== Cytochrome c oxidase subunit 1 (COX1) in Rattus norvegicus ==

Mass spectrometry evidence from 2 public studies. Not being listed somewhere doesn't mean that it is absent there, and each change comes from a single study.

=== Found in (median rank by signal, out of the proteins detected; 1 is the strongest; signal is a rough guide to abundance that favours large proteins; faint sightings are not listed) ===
  spermatocytes  no. 640 of 4300 (1 study)
  spermatids  no. 680 of 4200 (1 study)
  Sertoli cells  no. 1000 of 4400 (1 study)
  cerebral cortex  no. 1000 of 3900 (1 study)